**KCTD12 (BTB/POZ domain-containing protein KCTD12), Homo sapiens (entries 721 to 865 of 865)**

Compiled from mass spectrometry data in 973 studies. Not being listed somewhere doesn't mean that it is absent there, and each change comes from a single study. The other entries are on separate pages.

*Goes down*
- laser-microdissected epithelial cells from human fallopian tube lesions and high-grade serous carcinoma | invasive carcinoma vs FOXJ1-negative epithelium | 2.5-fold (n=6)
- human HCT116 colorectal cancer cells | BRG1 knockout after 8 months vs early time point | 2.1-fold (n=2)
- human HCT116 cells with auxin-inducible degron-tagged UPF1 | auxin-induced UPF1 depletion (24 h) vs DMSO | 1.6-fold (n=4)
- human Flp-In T-REx HEK293 cells inducibly expressing V5-FLAG-tagged GCase or empty vector | E326K GCase overexpression vs empty vector | 1.9-fold (n=2)
- human Flp-In T-REx HEK293 cells inducibly expressing V5-FLAG-tagged GCase or empty vector | L444P GCase overexpression vs empty vector | 2.7-fold (n=2)
- human HEK293 cells | MRPS27 knockout vs wild type | 3.6-fold (n=4)
- human HEK293 cells | MRPS31 knockout vs wild type | 2.1-fold (n=4)
- human HEK293 cells | Tim8b knockout vs wild type, both untreated | 1.5-fold (n=3)
- human HEK293 cells | SDHA knockout vs control | 2-fold (n=3)
- human HEK293T cells | chronic heat stress 39 °C for 1 day vs 37 °C, wild type | 1.8-fold (n=3)
- human HEK293T cells | cPDS vs untreated | 1.5-fold (n=5)
- human HEK293T cells | NDUFS2 knockout vs wild type | 2.2-fold (n=3)
- human HEK293T cells | ATP5PD knockout vs wild type | 1.9-fold (n=3)
- human HFF-1 foreskin fibroblasts | HCMV infection (72 h) vs mock, in wild-type cells | 2-fold (n=4)
- human IMR-32 neuroblastoma cells stably transduced with shRNA lentivirus | PHLDA1 silencing vs control shRNA | 1.6-fold (n=5)
- human H9 embryonic stem cell-derived induced neurons at day 12 of differentiation | FAM134C-GFP rescue vs double knockout without rescue | 1.3-fold (n=3)
- human induced pluripotent stem cells 201B7 vs human dermal fibroblasts HDF1388 in culture | iPSC 201B7 vs parental dermal fibroblasts | 3.6-fold (n=3)
- human NGN3-inducible iPSC-derived neurons (NGN3m line) differentiated in culture | day 5 vs day 3 of doxycycline-induced NGN3 differentiation | 2.5-fold (n=3)
- human Ff-I01 iPSCs differentiated into hepatocyte-like cells in 2D culture | day 4 of differentiation vs day 0 iPSCs | 2.3-fold (n=2)
- human Ff-I01 iPSCs differentiated into hepatocyte-like cells in 2D culture | day 7 of differentiation vs day 0 iPSCs | 2.7-fold (n=3)
- human Ff-I01 iPSCs differentiated into hepatocyte-like cells in 2D culture | day 9 of differentiation vs day 0 iPSCs | 2.8-fold (n=3)
- human Ff-I01 iPSCs differentiated into hepatocyte-like cells in 2D culture | day 17 of differentiation vs day 0 iPSCs | 2.7-fold (n=2)
- human Ff-I01 iPSCs differentiated into hepatocyte-like cells in 2D culture | day 21 of differentiation vs day 0 iPSCs | 2.3-fold (n=3)
- human jejunal enteroids derived from adult stem cells | apical-out suspension culture vs Matrigel culture, both in differentiation medium for 6 days | 48-fold (n=4)
- human Jurkat T cells | activation for 18 h vs unstimulated | 1.5-fold (n=3)
- human KGN granulosa tumor cells | PUM2 siRNA vs non-targeting siRNA | 1.5-fold (n=3)
- liver tissue of patients with metastatic colorectal cancer vs colon tissue of patients with metastatic colorectal cancer | liver metastasis vs normal adjacent colon mucosa | 4.6-fold (n=4)
- human LNCaP prostate cancer cells vs human RWPE-1 benign prostate epithelial cells | LNCaP prostate cancer cells vs benign RWPE-1 cells, both in MEM | quantified only in RWPE-1 MEM (n=3)
- lung tissue of non-small cell lung cancer patients | lung tumor vs normal tumor-adjacent tissue | 1.7-fold (n=25)
- monocyte-derived myeloid cells from healthy human blood donors vs monocytes from healthy human blood donors | M1 macrophages vs monocytes | 1.7-fold (n=3)
- monocyte-derived myeloid cells from healthy human blood donors vs monocytes from healthy human blood donors | M2 macrophages vs monocytes | 1.8-fold (n=3)
- human MCF10A cells | TGF-β1 (10 days) vs untreated | 1.3-fold (n=2)
- human MCF7 breast cancer cells | long-term estrogen-deprived (LTED) vs parental, both serum-starved and unstimulated | 3.7-fold (n=3)
- human MCF7 breast cancer cells | tamoxifen-resistant (TAMR) vs parental, both serum-starved and unstimulated | 2.9-fold (n=3)
- human MCF7 breast cancer cells | long-term estrogen-deprived (LTED) cells in their own estrogen-free medium vs parental cells in normal medium | 2.4-fold (n=3)
- human MCF7 breast cancer cells | tamoxifen-resistant (TAMR) cells with 4-hydroxytamoxifen vs parental cells in normal medium | 2.3-fold (n=3)
- human MCF7 breast cancer cells | long-term estrogen deprivation vs parental regular medium | 1.9-fold (n=3)
- human MDA-MB-231 triple-negative breast cancer cells | TR-57 (150 nM, 48 h) vs DMSO vehicle | 1.6-fold (n=11)
- human MDA-MB-231 triple-negative breast cancer cells | radioresistant vs parental (radiosensitive) | 3.1-fold (n=3)
- human MEL202 uveal melanoma cells with SF3B1 R625G mutation | talazoparib (50 nM, 48 h) vs DMSO | 1.4-fold (n=3)
- human NB4 promyelocytic leukemia cells differentiated with ATRA for 7 days | SKAP2 knockout vs wild type | 5.5-fold (n=3)
- human NCI-H510 small cell lung cancer cells with doxycycline-inducible ONECUT2 | ONECUT2 induction with doxycycline vs uninduced | 2.1-fold (n=4)
- human PC3 prostate cancer cells vs human RWPE-1 benign prostate epithelial cells | PC3 prostate cancer cells vs benign RWPE-1 cells, both in MEM | 1.7-fold (n=3)
- in vitro differentiated human SGBS adipocytes | rosiglitazone vs DMSO (4 days) | 1.5-fold (n=4)
- in vitro differentiated human SGBS adipocytes | rosiglitazone vs DMSO (8 days) | 2-fold (n=3)
- human SH-SY5Y neuroblastoma cells | differentiated vs undifferentiated, wild type | 12-fold (n=3)
- human SH-SY5Y neuroblastoma cells | retinoic acid in 10% FBS for 6 days vs undifferentiated | 3.5-fold (n=3)
- human SH-SY5Y neuroblastoma cells | retinoic acid in 3% FBS for 6 days vs undifferentiated | 7.3-fold (n=3)
- human SH-SY5Y neuroblastoma cells | retinoic acid then retinoic acid plus TPA in 3% FBS for 6 days vs undifferentiated | 2.1-fold (n=3)
- human SH-SY5Y neuroblastoma cells | differentiation for 10 days vs undifferentiated, wild type | 1.8-fold (n=3)
- formalin-fixed paraffin-embedded soft tissue sarcoma tumours from patients | leiomyosarcoma vs undifferentiated pleomorphic sarcoma | 2.9-fold (n=10)
- formalin-fixed paraffin-embedded soft tissue sarcoma tumours from patients | synovial sarcoma vs undifferentiated pleomorphic sarcoma | 3-fold (n=8)
- sonicate fluid from arthroplasty components removed at revision surgery from people | periprosthetic joint infection vs non-infectious arthroplasty failure | 2.3-fold (n=24)
- postoperative abdominal drain fluid from patients after pancreatic surgery | postoperative leakage vs no leakage, day 1 after surgery | 1.6-fold (n=14)
- human SW620 colorectal adenocarcinoma cells vs human SW480 colorectal adenocarcinoma cells | SW620 vs SW480 cells | 1.9-fold (n=3)
- culture supernatant of human THP-1 cells | TNF plus cycloheximide (24 h) vs before treatment | 2.2-fold (n=4)
- PMA-differentiated human THP-1 macrophages | MVA infection (12 h) vs mock-infected (12 h) | 1.3-fold (n=2)
- PMA-differentiated human THP-1 macrophages | MVA infection with cytosine arabinoside (12 h) vs mock-infected (12 h) | 1.3-fold (n=2)
- PMA-differentiated human THP-1 macrophages stimulated with LPS and IFNγ for 3 h | 2-bromopalmitate vs DMSO vehicle | 1.6-fold (n=3)
- human U251 glioblastoma cells under continuous temozolomide treatment | temozolomide for 13 days vs untreated | 1.7-fold (n=5)
- human U-2 OS osteosarcoma cells | CPSF6 knockdown vs non-silencing control, both at 37 °C | 2.3-fold (n=4)
- human U-2 OS osteosarcoma cells | 32 °C vs 37 °C in non-silencing control cells | 1.5-fold (n=4)

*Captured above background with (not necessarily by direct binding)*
- streptavidin pull-downs of biotinylated proteins from human cells expressing APEX constructs | APEX-KCNK3 pull-down vs YFP or empty-vector control | quantified only in APEX-KCNK3 (n=3)
- streptavidin bead pull-downs from lysates of differentiated human KM571 muscle cells | tcDNA phosphorothioate SSO pull-down vs beads alone | 5.9-fold (n=3)
- tagged-bait pull-downs from human Flp-In T-REx 293 cells | ADAR1 p150 EAA mutant bait vs GFP control bait, no interferon | 2.3-fold (n=3)
- anti-Strep pull-downs from human HEK293 Flp-In T-REx cells inducibly expressing SH-tagged bait | SH-SZT2 pull-down (starved) vs SH-GFP pull-down | quantified only in SZT2 starved (n=6)
- streptavidin pull-downs of probe-labeled proteins from HEK293 cell lysate | 10 µM P4:30 probe vs DMSO without probe | 4.5-fold (n=4, technical repeats)
- streptavidin pull-downs of APEX-ABCC4 proximity labeling in ABCC4-knockout HEK293 cells | APEX-ABCC4 vs knockout cells without APEX construct, DMSO-treated | quantified only in ABCC4 DMSO (n=2)
- streptavidin pull-downs of biotinylated proteins from human HEK293T cells expressing BirA fusions | BirA-SMN vs BirA alone | 4.1-fold (n=3)
- human 293T cells expressing APEX2 alone or APEX2-tagged ER exit site components | APEX2-SEC16A vs APEX2 alone, in TECPR2 mutant cells | 2.1-fold (n=4)
- anti-EGFP pull-downs from human HEK293T cells | EGFP-SEPT6 with RID-CA pull-down vs empty vector control | 2.9-fold (n=3)
- anti-EGFP pull-downs from human HEK293T cells | EGFP-SEPT6 with RID-WT pull-down vs empty vector control | 2.6-fold (n=3)
- anti-EGFP pull-downs from human HEK293T cells | EGFP-SEPT6-4KR with RID-WT pull-down vs empty vector control | 2.1-fold (n=3)
- Strep-Tactin pull-downs from human HEK293T cells | AKAP2 pull-down vs empty vector pull-down | 110-fold (n=3)
- anti-IgG, anti-CXXC1 and anti-SETD1 immunoprecipitations from human multiple myeloma cells | CXXC1 pull-down vs IgG control | quantified only in CXXC1 IP (n=4)
- streptavidin pull-downs from human cells with doxycycline-induced NRAS Q61R expression after 14 days of senescence induction | 673A-MA probe pull-down vs DMSO no-probe control | 14-fold (n=4)
- primary high-grade serous ovarian cancer cells derived from patient ascites and cultured ex vivo | 3D spheres enriched for cancer stem cells vs adherent 2D culture | 5.5-fold (n=10)
- streptavidin pull-downs from human SH-SY5Y cells stably expressing myc-APEX2-CCNF | APEX2-CCNF biotinylation with biotin-phenol vs without biotin-phenol | 3.2-fold (n=3)
- surface-biotinylated proteins from human U-87 MG glioblastoma cells | biotin-labelled surface pull-down vs no-biotin control | quantified only in U87 biotin (n=3)

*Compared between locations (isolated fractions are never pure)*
- Homo sapiens | embryonal carcinoma cells vs foreskin fibroblasts | 19-fold lower (n=3)
- Homo sapiens | primary adipocytes vs stromal vascular fraction | 7.9-fold lower (n=7)
- guanidine-HCl extracts of thoracic aortic aneurysm tissue from patients | heparin cation exchange peak vs protein extract | 4.9-fold higher (n=4)
- Homo sapiens ascites | EV-rich SEC fraction vs bulk protein SEC fraction | 4.4-fold higher (n=12)
- Homo sapiens | blood outgrowth endothelial cells vs umbilical vein endothelial cells, both untreated | 1.9-fold lower (n=3)
- extracellular vesicles isolated by density gradient from postmortem brain tissue of individuals with Alzheimer's disease | density fraction 7 (mitochondria-enriched EVs) vs fraction 4 (endo-lysosomal-enriched EVs) | 2.1-fold lower (n=8)
- extracellular vesicles isolated by density gradient from postmortem brain tissue of individuals with Alzheimer's disease | density fraction 8 vs fraction 1 | 3-fold lower (n=5)
- archival FFPE triple-negative breast cancer tissue, laser-microdissected cellular neighborhoods | immune-enriched vs tumor-enriched cellular neighborhood | 6.8-fold higher (n=4)
- Homo sapiens CD4+ T cells | nucleus vs cytosol, resting cells | 4.3-fold lower (n=3)
- Homo sapiens CD4+ T cells | membrane/organelle fraction vs cytosol, resting cells | 2.6-fold lower (n=3)
- Homo sapiens cerebrospinal fluid | extracellular vesicles vs input CSF | 2.3-fold higher (n=2, technical repeats)
- microdissected layers of human developing neocortex | cortical plate vs ventricular zone | 33-fold higher (n=4, technical repeats)
- Homo sapiens cultured cells | nucleus vs cytoplasm in mock-infected cells | 4.2-fold lower (n=4)
- formalin-fixed paraffin-embedded mid-gestation human fetal brain tissue (14-16 gestational weeks) | dorsal subventricular zone vs cerebral cortex | 6.3-fold lower (n=6)
- Homo sapiens | embryonic stem cells vs foreskin fibroblasts | quantified only in Fibroblasts (n=3)
- laser-capture microdissected formalin-fixed lung tissue from humans | epithelium overlying fibroblastic foci vs IPF alveoli | 2.4-fold lower (n=11)
- Homo sapiens | tumor cell regions vs cancer-associated fibroblast regions | 2.4-fold lower (n=3)
- Homo sapiens | immortalized HCMEC/D3 cells vs primary HBMVEC | 2.4-fold lower (n=3)
- Homo sapiens HEK293F cells | nuclear fraction vs cytoplasmic fraction | 11-fold lower (n=4)
- human HEK293T cells expressing cleavable epitope-tagged SEC61b | microsomes vs cell lysate | 1.6-fold lower (n=3)
- Homo sapiens | HepG2 cells vs PH5CH hepatocytes | quantified only in PH5CH (n=3)
- Homo sapiens | HLE cells vs PH5CH hepatocytes | 29-fold lower (n=3)
- Homo sapiens | Huh-7 Lunet hepatoma cells vs HEK293 cells | quantified only in HEK293 (n=4)
- Homo sapiens | HUVECs vs iPSCs | 31-fold higher (n=3)
- Homo sapiens | hiPS cells vs HEK293 cells, both carrying inducible KRAB-dCas9 | 25-fold lower (n=3)
- Homo sapiens iPSC-derived cortical neurons | neurites vs somata, wild-type ZNF804A | 1.6-fold higher (n=5)
- Homo sapiens | KURAMOCHI vs OVSAHO cells | 5-fold lower (n=6)
- sorted cells of the IDH1-mutant astrocytoma-derived line LGG275 after growth factor withdrawal | CD44-negative GLAST-negative oligodendrocyte-like cells vs CD44-positive GLAST-positive astrocyte-like cells | 3.4-fold lower (n=3)
- Homo sapiens | low-density vs normal-density neutrophils, both from G-CSF-treated donors | 7.3-fold lower (n=6)
- Homo sapiens | MCF-7 vs HEK293 cells | 39-fold lower (n=3)
- Homo sapiens | monocytes vs CD8+ T cells | 11-fold higher (n=4)
- Homo sapiens | hSYN1::dTomato+ neurons vs SOX2::EGFP+ progenitors at day 60 | 2.3-fold higher (n=3)
- Homo sapiens | hSYN1::dTomato+ neurons vs SOX2::EGFP+ progenitors at day 90 | 2-fold higher (n=3)
- Homo sapiens | islets vs exocrine tissue, non-pregnant | 2-fold higher (n=6)
- Homo sapiens | skull vs pelvis | 2.5-fold higher (n=15)
- Homo sapiens | skull vs vertebra | 2-fold higher (n=15)
- formalin-fixed paraffin-embedded mid-gestation human fetal brain tissue (14-16 gestational weeks) | spinal cord vs cerebral cortex | 2.8-fold lower (n=6)
- Homo sapiens trophectoderm stem cells | extracellular vesicles vs whole cell lysate | 2.6-fold higher (n=6)
- Homo sapiens | whole adipose tissue vs stromal vascular fraction | 1.6-fold lower (n=7)

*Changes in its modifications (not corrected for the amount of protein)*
- S151 phosphorylation (Q96CX2): human cardiac myocytes (HCM) in culture | 10% serum (10 min) vs untreated | 2-fold higher (n=4)
- S151 phosphorylation (Q96CX2): human HaCaT cells | 10% serum (10 min) vs untreated | 24-fold higher (n=4)
- S151 phosphorylation (Q96CX2): human RPE-1 retinal pigment epithelial cells | DYRK1A(WT)-SFB overexpression vs parental | 2.2-fold higher (n=4)
- S151 phosphorylation (Q96CX2): human RPE-1 retinal pigment epithelial cells | kinase-dead DYRK1A(K188R)-SFB vs wild-type DYRK1A-SFB overexpression | 1.5-fold lower (n=4)
- S171 phosphorylation (Q96CX2): differentiated human SGBS adipocytes at day 12 | 2 µM rosiglitazone vs solvent control | 2.1-fold lower (n=4)
- S176 phosphorylation (Q96CX2): primary human monocyte-derived macrophages differentiated in vitro from blood CD14+ monocytes | M2a (M-CSF, then IL-4 and IL-13) vs M1 (GM-CSF, then LPS and IFN-γ) | 14-fold lower (n=4)
- S176 phosphorylation (Q96CX2): human SW837 colorectal cancer cells | MRTX1257 (72 h) vs DMSO | 1.4-fold higher (n=4)
- S176 phosphorylation (Q96CX2): human U251 glioblastoma cells | 10 µM ALGERNON (72 h) vs untreated | 2-fold lower (n=4)
- S185 phosphorylation (Q96CX2): human HMEC-1 microvascular endothelial cells | cardiac progenitor cell EVs (30 min) vs PBS | 1.6-fold lower (n=3)
- S185 phosphorylation (Q96CX2): human Jurkat T cells | activation for 6 h vs unstimulated | 1.6-fold higher (n=3)
- S185 phosphorylation (Q96CX2): human OVCAR5 ovarian cancer cells | cisplatin for 24 h vs untreated, V5-CT45 cells | 1.6-fold lower (n=4)
- S187 phosphorylation (Q96CX2): human OVCAR5 ovarian cancer cells | cisplatin for 24 h vs untreated, V5-CT45 cells | 1.8-fold lower (n=4)
- S187 phosphorylation (Q96CX2): human RPE1 epithelial cells | DYRK1B-SFB overexpression (doxycycline, 36 h) vs DYRK1B control line | 1.7-fold lower (n=2)
- S187 phosphorylation (Q96CX2): differentiated human SGBS adipocytes at day 12 | 2 µM rosiglitazone vs solvent control | 3.3-fold lower (n=4)
- S187 phosphorylation (Q96CX2): differentiated human SGBS adipocytes at day 12 vs human SGBS preadipocytes | differentiated adipocytes (solvent) vs preadipocytes | 2.7-fold higher (n=4)
- S187 phosphorylation (Q96CX2): human WTC11 induced pluripotent stem cells in pluripotency medium | hypertonic shock for 5 min vs untreated control | 3.3-fold lower (n=4)
- S198 phosphorylation (Q96CX2): human RPE-1 retinal pigment epithelial cells | DYRK1A(WT)-SFB overexpression vs parental | 2.3-fold higher (n=4)
- S200 phosphorylation (Q96CX2): mononuclear cells from acute myeloid leukemia patient blood, snap-frozen | overnight delay vs direct processing, both snap-frozen | 20-fold higher (n=2)
- S200 phosphorylation (Q96CX2): human retinal pigment epithelial cells | USP7 inhibitor (2 h) vs untreated | 1.4-fold higher (n=3)
- S200 phosphorylation (Q96CX2): human retinal pigment epithelial cells | USP7 inhibitor (4 h) vs untreated | 1.5-fold higher (n=2)
- S200 phosphorylation (Q96CX2): human retinal pigment epithelial cells | okadaic acid vs untreated | 2-fold higher (n=3)
- T196 phosphorylation (Q96CX2): human A549-ACE2 cells | SARS-CoV-2 infection (24 h) vs mock | 4.4-fold higher (n=3)
- T196 phosphorylation (Q96CX2): human cardiac myocytes (HCM) in culture | 10% serum (10 min) vs untreated | 5.7-fold higher (n=4)
- T196 phosphorylation (Q96CX2): mononuclear cells from acute myeloid leukemia patient blood, snap-frozen | overnight delay vs direct processing, both snap-frozen | 4.6-fold higher (n=2)
- T196 phosphorylation (Q96CX2): human retinal pigment epithelial cells | USP7 inhibitor (2 h) vs untreated | 1.3-fold higher (n=3)
- T196 phosphorylation (Q96CX2): human retinal pigment epithelial cells | USP7 inhibitor (4 h) vs untreated | 1.4-fold higher (n=2)
- T196 phosphorylation (Q96CX2): human retinal pigment epithelial cells | okadaic acid vs untreated | 1.8-fold higher (n=3)